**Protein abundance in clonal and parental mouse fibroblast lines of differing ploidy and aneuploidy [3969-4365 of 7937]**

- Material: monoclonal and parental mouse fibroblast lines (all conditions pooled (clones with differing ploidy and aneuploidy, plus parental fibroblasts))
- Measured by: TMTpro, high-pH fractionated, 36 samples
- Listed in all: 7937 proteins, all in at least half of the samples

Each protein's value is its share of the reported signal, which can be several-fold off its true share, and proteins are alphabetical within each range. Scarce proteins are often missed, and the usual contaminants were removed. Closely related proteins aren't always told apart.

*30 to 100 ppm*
gene_name,protein_name
A0A0A0MQM7,submitted name: Matrilin 2
Abcg2,submitted name: ATP binding cassette subfamily G member 2 (Junior blood group)
Abhd6,Monoacylglycerol lipase ABHD6
Agpat5,Phospholipid/glycerol acyltransferase domain-containing protein
Akr1e2,"1,5-anhydro-D-fructose reductase"
Alg9,"Alpha-1,2-mannosyltransferase ALG9"
Anapc7,Anaphase-promoting complex subunit 7
Ankhd1,submitted name: Ankyrin repeat and KH domain containing 1
Ankrd46,Ankyrin repeat domain-containing protein 46
Aph1a,Gamma-secretase subunit APH-1A
Arap1,"Arf-GAP with Rho-GAP domain, ANK repeat and PH domain-containing protein 1"
Arid2,AT-rich interactive domain-containing protein 2
Arsk,Arylsulfatase K
Aspscr1,Tether containing UBX domain for GLUT4
Atf7,Cyclic AMP-dependent transcription factor ATF-7
Atxn7l3b,Ataxin-7-like protein 3B
B3galt6,"Beta-1,3-galactosyltransferase 6"
Bnip1,Vesicle transport protein SEC20
Bnip2,submitted name: BCL2/adenovirus E1B 19 kDa-interacting protein 2 alpha
Brap,BRCA1-associated protein
Cactin,Splicing factor Cactin
Camsap1,submitted name: Calmodulin regulated spectrin-associated protein 1
Carhsp1,submitted name: Calcium regulated heat stable protein 1
Caskin2,Caskin-2
Ccdc80,Coiled-coil domain-containing protein 80
Ccdc86,Coiled-coil domain-containing protein 86
Cd82,Tetraspanin
Cdc27,Cell division cycle protein 27 homolog
Cdc42ep4,Cdc42 effector protein 4
Cdk14,Cyclin-dependent kinase 14
Cfap36,Cilia- and flagella-associated protein 36
Chmp7,Charged multivesicular body protein 7
Ciao1,Probable cytosolic iron-sulfur protein assembly protein CIAO1
Cic,Protein capicua homolog
Clmp,CXADR-like membrane protein
Coa7,Cytochrome c oxidase assembly factor 7
Commd4,COMM domain-containing protein 4
Commd8,COMM domain-containing protein 8
Coq5,"2-methoxy-6-polyprenyl-1,4-benzoquinol methylase, mitochondrial"
Crlf3,Cytokine receptor-like factor 3
Cspg4,Chondroitin sulfate proteoglycan 4
Ctbp2,C-terminal-binding protein 2
Ctc1,CST complex subunit CTC1
Ctdsp1,Carboxy-terminal domain RNA polymerase II polypeptide A small phosphatase 1
Cyp4v2,Cytochrome P450 4V2
Daam1,submitted name: MKIAA0666 protein
Dars2,"Aspartate--tRNA ligase, mitochondrial"
Dbr1,Lariat debranching enzyme
Ddx20,RNA helicase
Def6,submitted name: Differentially expressed in FDCP 6
Dennd1a,DENN domain-containing protein 1A
Des,Desmin
Dguok,"Deoxyguanosine kinase, mitochondrial"
Dhx57,Putative ATP-dependent RNA helicase DHX57
Dip2a,submitted name: Disco interacting protein 2 homolog A
Dlgap4,Disks large-associated protein 4
Dmap1,DNA methyltransferase 1-associated protein 1
Dnaaf5,Dynein axonemal assembly factor 5
Dnajb2,DnaJ homolog subfamily B member 2
Dync2h1,Cytoplasmic dynein 2 heavy chain 1
Ehbp1,EH domain-binding protein 1
Eif2ak2,"Interferon-induced, double-stranded RNA-activated protein kinase"
Eif4e2,Eukaryotic translation initiation factor 4E type 2
Eif4ebp1,Eukaryotic translation initiation factor 4E-binding protein 1
Endod1,submitted name: MKIAA0830 protein
Ep300,Histone acetyltransferase p300
Ercc4,DNA repair endonuclease XPF
Erg28,Ergosterol biosynthetic protein 28 homolog
Evl,Ena/VASP-like protein
Ext1,Exostosin-1
Fabp4,"Fatty acid-binding protein, adipocyte"
Fam120c,"submitted name: Family with sequence similarity 120, member C"
Fastkd2,"FAST kinase domain-containing protein 2, mitochondrial"
Fbxo22,F-box only protein 22
Fbxo4,F-box only protein 4
Fdx1,Adrenal ferredoxin
Fnbp4,submitted name: Formin binding protein 4
Fnta,Protein farnesyltransferase/geranylgeranyltransferase type-1 subunit alpha
Fryl,submitted name: FRY like transcription coactivator
Fxn,"Frataxin, mitochondrial"
Galnt4,Polypeptide N-acetylgalactosaminyltransferase 4
Gdap2,Ganglioside-induced differentiation-associated protein 2
Gde1,Glycerophosphodiester phosphodiesterase 1
Get4,Golgi to ER traffic protein 4 homolog
Gltp,Glycolipid transfer protein
Gm27029,"submitted name: Predicted gene, 27029"
Gng10,Guanine nucleotide-binding protein G(I)/G(S)/G(O) subunit gamma-10
Hacd2,Very-long-chain (3R)-3-hydroxyacyl-CoA dehydratase 2
Haus6,"submitted name: HAUS augmin-like complex, subunit 6"
Hdac3,Histone deacetylase 3
Heatr5b,HEAT repeat-containing protein 5B
Hectd3,E3 ubiquitin-protein ligase HECTD3
Helz2,"submitted name: Helicase with zinc finger 2, transcriptional coactivator"
Hgh1,Protein HGH1 homolog
Hgsnat,Heparan-alpha-glucosaminide N-acetyltransferase
Hltf,Helicase-like transcription factor
Ifi30,Gamma-interferon-inducible lysosomal thiol reductase
INPP5B,phosphoinositide 5-phosphatase
Ipo8,Importin-8
Irgq,Immunity-related GTPase family Q protein
Itprid2,Protein ITPRID2
Jcad,Junctional protein associated with coronary artery disease
Junb,Transcription factor JunB
Jund,Transcription factor JunD
Kctd10,submitted name: Potassium channel tetramerisation domain containing 10
Kctd5,submitted name: Potassium channel tetramerisation domain containing 5
Kifc5b,Kinesin-like protein
Kras,small monomeric GTPase
Lama4,Laminin subunit alpha-4
Lamtor3,Ragulator complex protein LAMTOR3
Lancl2,LanC-like protein 2
Ldb1,LIM domain-binding protein 1
Limd1,LIM domain-containing protein 1
Lrrc15,Leucine-rich repeat-containing protein 15
Lsm3,U6 snRNA-associated Sm-like protein LSm3
Lxn,submitted name: Latexin
Lyplal1,palmitoyl-protein hydrolase
Lyrm4,LYR motif-containing protein 4
Man1a,"alpha-1,2-Mannosidase"
Mark2,non-specific serine/threonine protein kinase
Marveld1,MARVEL domain-containing protein 1
Med27,Mediator of RNA polymerase II transcription subunit 27
Mest,submitted name: Mesoderm specific transcript
Mnat1,CDK-activating kinase assembly factor MAT1
Mob1a,MOB kinase activator 1A
Mocs1,Molybdenum cofactor biosynthesis protein 1
Morc2a,ATPase MORC2A
Mpc1,Mitochondrial pyruvate carrier
Mrpl23,Large ribosomal subunit protein uL23m
Mrpl27,Large ribosomal subunit protein bL27m
Mrpl38,Large ribosomal subunit protein mL38
Mrps17,Small ribosomal subunit protein uS17m
Mrps21,Small ribosomal subunit protein bS21m
Msra,Mitochondrial peptide methionine sulfoxide reductase
Mtif2,"Translation initiation factor IF-2, mitochondrial"
Mvk,Mevalonate kinase
Myo9a,submitted name: Myosin IXa
Naa16,"N-alpha-acetyltransferase 16, NatA auxiliary subunit"
Naa20,N-alpha-acetyltransferase 20
Naa40,N-alpha-acetyltransferase 40
ND1,NADH-ubiquinone oxidoreductase chain 1
Ndst1,Bifunctional heparan sulfate N-deacetylase/N-sulfotransferase 1
Ndufa3,NADH dehydrogenase [ubiquinone] 1 alpha subcomplex subunit 3
Nelfcd,"submitted name: Negative elongation factor complex member C/D, Th1l"
Nme7,Nucleoside diphosphate kinase homolog 7
Nnmt,Nicotinamide N-methyltransferase
Nudt19,Acyl-coenzyme A diphosphatase NUDT19
Nudt5,ADP-sugar pyrophosphatase
Ocrl,Inositol polyphosphate 5-phosphatase OCRL
Osbpl3,Oxysterol-binding protein
Paox,submitted name: Peroxisomal N1-acetyl-spermine/spermidine
Parl,"Presenilin-associated rhomboid-like protein, mitochondrial"
Pcyt2,ethanolamine-phosphate cytidylyltransferase
Pdcl,Phosducin thioredoxin-like domain-containing protein
Pde4dip,submitted name: Phosphodiesterase 4D interacting protein (myomegalin)
Pdxk,Pyridoxal kinase
Pex11b,Peroxisomal membrane protein 11B
Pfdn4,Prefoldin subunit 4
Phc2,submitted name: Polyhomeotic-like 2 (Drosophila)
Phkb,Phosphorylase b kinase regulatory subunit beta
Phyhd1,Phytanoyl-CoA dioxygenase domain-containing protein 1
Pih1d1,PIH1 domain-containing protein 1
Pip5k1a,Phosphatidylinositol 4-phosphate 5-kinase type-1 alpha
Pno1,RNA-binding protein PNO1
Pnpla7,Patatin-like phospholipase domain-containing protein 7
Pnpla8,Calcium-independent phospholipase A2-gamma
Pogz,Pogo transposable element with ZNF domain
Polb,DNA polymerase beta
Pold3,DNA polymerase delta subunit 3
Ppp3cb,Serine/threonine-protein phosphatase
Ppp4c,Serine/threonine-protein phosphatase 4 catalytic subunit
Ppt2,Lysosomal thioesterase PPT2
Prim1,DNA primase
Prkab1,5'-AMP-activated protein kinase subunit beta-1
Prkacb,cAMP-dependent protein kinase catalytic subunit beta
Prpsap2,Phosphoribosyl pyrophosphate synthase-associated protein 2
Prrx2,submitted name: Paired related homeobox 2
Psmg3,Proteasome assembly chaperone 3
Ptbp2,Polypyrimidine tract-binding protein 2
Ptn,Pleiotrophin
Ptp4a2,Protein tyrosine phosphatase type IVA 2
Q3TQI7,Splicing factor C9orf78 homolog
Q9D7E4,UPF0449 protein C19orf25 homolog
R3hcc1,submitted name: R3H and coiled-coil domain-containing protein 1
Rab13,Ras-related protein Rab-13
Rab22a,submitted name: Rab22A
Rab24,Ras-related protein Rab-24
Ranbp9,Ran-binding protein 9
Rap2a,Ras-related protein Rap-2a
Retreg3,Reticulophagy regulator 3
Rftn1,Raftlin
Rnf25,E3 ubiquitin-protein ligase RNF25
Rprd1a,Regulation of nuclear pre-mRNA domain-containing protein 1A
Rps19bp1,Active regulator of SIRT1
Rrm2,Ribonucleoside-diphosphate reductase subunit M2
Runx2,Runt-related transcription factor 2
Sbno1,submitted name: Sbno1 protein
Sdc4,Syndecan
Sdhaf2,"Succinate dehydrogenase assembly factor 2, mitochondrial"
Sec61a2,Protein transport protein Sec61 subunit alpha isoform 2
Senp7,Sentrin-specific protease 7
Serpine2,Glia-derived nexin
Sigmar1,Sigma non-opioid intracellular receptor 1
Slc15a4,Solute carrier family 15 member 4
Slc26a2,Sulfate transporter
Slc30a9,"Proton-coupled zinc antiporter SLC30A9, mitochondrial"
Slc35f6,Solute carrier family 35 member F6
Slc38a2,Sodium-coupled neutral amino acid symporter 2
Slc39a10,Zinc transporter ZIP10
Slc4a2,Anion exchange protein
Slc5a3,Sodium/myo-inositol cotransporter
Slc66a3,Solute carrier family 66 member 3
Slc6a6,Transporter
Smarca1,SWI/SNF-related matrix-associated actin-dependent regulator of chromatin subfamily A member 1
Smpdl3a,Cyclic GMP-AMP phosphodiesterase SMPDL3A
Sms,Spermine synthase
Smyd2,N-lysine methyltransferase SMYD2
Snf8,Vacuolar-sorting protein SNF8
Sod3,Extracellular superoxide dismutase [Cu-Zn]
Srfbp1,Serum response factor-binding protein 1
Stambpl1,AMSH-like protease
Stk38,Serine/threonine-protein kinase 38
Sts,Steryl-sulfatase
Stx16,Syntaxin-16
Tab1,TGF-beta-activated kinase 1 and MAP3K7-binding protein 1
Taco1,Translational activator of cytochrome c oxidase 1
Tasor,Protein TASOR
Tbc1d10a,"submitted name: TBC1 domain family, member 10a"
Tdrd3,Tudor domain-containing protein 3
Thbd,Thrombomodulin
Thnsl2,Threonine synthase-like 2
Timm29,Mitochondrial import inner membrane translocase subunit Tim29
Timp2,Metalloproteinase inhibitor 2
Tm7sf3,submitted name: Transmembrane 7 superfamily member 3
Tmem104,submitted name: Transmembrane protein 104
Tmem167b,Protein kish-B
Tmem41b,Transmembrane protein 41B
Tnfaip2,"submitted name: Tumor necrosis factor, alpha-induced protein 2"
Trappc13,Trafficking protein particle complex subunit 13
Trappc2l,Trafficking protein particle complex subunit 2-like protein
Trim25,submitted name: Trim25 protein
Trmt112,Multifunctional methyltransferase subunit TRM112-like protein
Tsc22d1,TSC22 domain family protein 1
Ube2g2,E2 ubiquitin-conjugating enzyme
Ubqln4,Ubiquilin-4
Uevld,Ubiquitin-conjugating enzyme E2 variant 3
Unc119b,Protein unc-119 homolog B
Utp3,Something about silencing protein 10
Vezt,Vezatin
Washc3,WASH complex subunit 3
Wdfy1,WD repeat and FYVE domain-containing protein 1
Wdr48,WD repeat-containing protein 48
Ythdf2,YTH domain-containing family protein 2
Zdhhc5,Palmitoyltransferase ZDHHC5
Zfp36l2,mRNA decay activator protein ZFP36L2
Zftraf1,Zinc finger TRAF-type-containing protein 1
Zfyve1,FYVE-type domain-containing protein
Znf598,E3 ubiquitin-protein ligase ZNF598
Zswim8,Zinc finger SWIM domain-containing protein 8

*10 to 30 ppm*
symbol,protein_name
A1E5T5,submitted name: Tctex-1
Abcb8,Mitochondrial potassium channel ATP-binding subunit
Abcd4,Lysosomal cobalamin transporter ABCD4
Abracl,Costars family protein ABRACL
Acyp1,Acylphosphatase
Afg3l1,Mitochondrial inner membrane m-AAA protease component AFG3L1
Agap3,"submitted name: ArfGAP with GTPase domain, ankyrin repeat and PH domain 3"
Alkbh3,Alpha-ketoglutarate-dependent dioxygenase alkB homolog 3
Alpl,Alkaline phosphatase
Amfr,E3 ubiquitin-protein ligase AMFR
Arhgef6,submitted name: Rac/Cdc42 guanine nucleotide exchange factor (GEF) 6
Arl15,ADP-ribosylation factor-like protein 15
Arl6ip6,submitted name: ADP-ribosylation factor-like 6 interacting protein 6
As3mt,Arsenite methyltransferase
Atad2b,"submitted name: ATPase family, AAA domain containing 2B"
Bcr,Breakpoint cluster region protein
Bet1l,BET1-like protein
Bola1,BolA-like protein 1
Cav2,Caveolin-2
Ccdc127,Coiled-coil domain-containing protein 127
Ccnk,submitted name: Cyclin K
Ccs,Superoxide dismutase copper chaperone
Cd276,CD276 antigen
Cdkal1,Threonylcarbamoyladenosine tRNA methylthiotransferase
Cdkn2c,Cyclin-dependent kinase 4 inhibitor C
Cog6,Conserved oligomeric Golgi complex subunit 6
Coq4,"Ubiquinone biosynthesis protein COQ4 homolog, mitochondrial"
COX1,Cytochrome c oxidase subunit 1
Cox15,Heme A synthase COX15
Ctdspl2,CTD small phosphatase-like protein 2
Dap,Death-associated protein 1
Dhps,Deoxyhypusine synthase
Ehmt2,submitted name: Euchromatic histone lysine N-methyltransferase 2
Eif4enif1,Eukaryotic translation initiation factor 4E transporter
Eml2,Echinoderm microtubule-associated protein-like 2
Endog,"Endonuclease G, mitochondrial"
Eno2,phosphopyruvate hydratase
Epn2,submitted name: MKIAA1065 protein
Exosc3,Exosome complex component RRP40
Exosc8,Ribosomal RNA-processing protein 43
Fam210a,Protein FAM210A
Fam76b,Protein FAM76B
Fbln5,submitted name: Fibulin 5
Fez2,submitted name: Fasciculation and elongation protein zeta 2 (zygin II)
Fosl2,Fos-related antigen 2
Gfpt2,Glutamine--fructose-6-phosphate aminotransferase [isomerizing] 2
Gle1,mRNA export factor GLE1
Gnpat,Dihydroxyacetone phosphate acyltransferase
Gsta4,Glutathione S-transferase A4
H2ac21,Histone H2A type 2-B
Hck,Tyrosine-protein kinase
Hdhd5,Haloacid dehalogenase-like hydrolase domain-containing 5
Hpf1,Histone PARylation factor 1
Isoc2a,submitted name: Isoc2a protein
Itprip,"Inositol 1,4,5-trisphosphate receptor-interacting protein"
Jmy,submitted name: Junction-mediating and regulatory protein
Jpt1,Jupiter microtubule associated homolog 1
Kdm5c,Lysine-specific demethylase 5C
Kyat3,Kynurenine--oxoglutarate transaminase 3
Lama5,Laminin subunit alpha-5
Lars2,leucine--tRNA ligase
Lpar1,Lysophosphatidic acid receptor 1
Map3k4,Mitogen-activated protein kinase kinase kinase 4
Map3k7,Mitogen-activated protein kinase kinase kinase 7
Marchf5,E3 ubiquitin-protein ligase MARCHF5
Max,Protein max
Med1,Mediator of RNA polymerase II transcription subunit 1
Mettl9,Protein-L-histidine N-pros-methyltransferase
Micos10,MICOS complex subunit Mic10
Mien1,Migration and invasion enhancer 1
mKIAA0024,Phosphatidylserine synthase
Mocs2,Molybdopterin synthase sulfur carrier subunit
Mrpl50,Large ribosomal subunit protein mL50
Mrps28,Small ribosomal subunit protein bS1m
Mtres1,Mitochondrial transcription rescue factor 1
Ndufaf4,NADH dehydrogenase [ubiquinone] 1 alpha subcomplex assembly factor 4
Nectin1,Nectin-1
Nherf1,Na(+)/H(+) exchange regulatory cofactor NHE-RF
Nit1,Deaminated glutathione amidase
Nol12,Nucleolar protein 12
Nubp2,Cytosolic Fe-S cluster assembly factor NUBP2
Olfml3,submitted name: Olfactomedin-like 3
Ostc,Oligosaccharyltransferase complex subunit OSTC
Pdf,"Peptide deformylase, mitochondrial"
Pdlim4,PDZ and LIM domain protein 4
Pgghg,Protein-glucosylgalactosylhydroxylysine glucosidase
Pip4k2a,Phosphatidylinositol 5-phosphate 4-kinase type-2 alpha
Pip5k1c,"submitted name: Phosphatidylinositol-4-phosphate 5-kinase, type 1 gamma"
Pomgnt1,"Protein O-linked-mannose beta-1,2-N-acetylglucosaminyltransferase 1"
Ppie,Peptidyl-prolyl cis-trans isomerase E
Ppip5k2,Inositol hexakisphosphate and diphosphoinositol-pentakisphosphate kinase
Ppox,Protoporphyrinogen oxidase
Prrc2b,submitted name: Proline-rich coiled-coil 2B
Psmb8,Proteasome subunit beta
Ptpn21,Tyrosine-protein phosphatase non-receptor type
Ptprc,Receptor-type tyrosine-protein phosphatase C
Pusl1,tRNA pseudouridine synthase-like 1
Q6YIY0,submitted name: Gag protein
Q80X32,UPF0461 protein C5orf24 homolog
Qrsl1,"Glutamyl-tRNA(Gln) amidotransferase subunit A, mitochondrial"
Rabggta,Geranylgeranyl transferase type-2 subunit alpha
Raph1,submitted name: Ras association (RalGDS/AF-6) and pleckstrin homology domains 1
Rbck1,RanBP-type and C3HC4-type zinc finger-containing protein 1
Rbm12b2,RNA-binding protein 12B-B
Rcbtb2,RCC1 and BTB domain-containing protein 2
Rnf121,E3 ubiquitin ligase Rnf121
Rsrc2,Arginine/serine-rich coiled-coil protein 2
Rxra,Retinoic acid receptor RXR
Scrn2,Secernin-2
Septin10,Septin
Setd7,Histone-lysine N-methyltransferase SETD7
Setdb1,"submitted name: SET domain, bifurcated 1"
Sh3bp4,SH3 domain-binding protein 4
Sipa1l3,Signal-induced proliferation-associated 1-like protein 3
Slc25a51,Mitochondrial nicotinamide adenine dinucleotide transporter SLC25A51
Slc27a1,long-chain-fatty-acid--CoA ligase
Slc9a6,Sodium/hydrogen exchanger 6
Smg8,Nonsense-mediated mRNA decay factor SMG8
Sord,Sorbitol dehydrogenase
Spag7,Sperm-associated antigen 7
Spats2l,"submitted name: Spermatogenesis associated, serine-rich 2-like"
Sra1,submitted name: Steroid receptor RNA activator 1
Srcap,submitted name: Snf2-related CREBBP activator protein
Syde1,"submitted name: Synapse defective 1, Rho GTPase, homolog 1 (C. elegans)"
Tatdn1,Deoxyribonuclease TATDN1
Tent2,Poly(A) RNA polymerase GLD2
Terf2,Telomeric repeat-binding factor 2
Timm21,Mitochondrial import inner membrane translocase subunit Tim21
Tmem165,Putative divalent cation/proton antiporter TMEM165
Tmem259,Membralin
Trappc6b,Trafficking protein particle complex subunit 6B
Triap1,TP53-regulated inhibitor of apoptosis 1
Uchl1,Ubiquitin carboxyl-terminal hydrolase isozyme L1
Ugt1a6a,UDP-glucuronosyltransferase
Vps26c,Vacuolar protein sorting-associated protein 26C
Wdr44,WD repeat-containing protein 44
Yipf5,Protein YIPF5
Zfx,Zinc finger X-chromosomal protein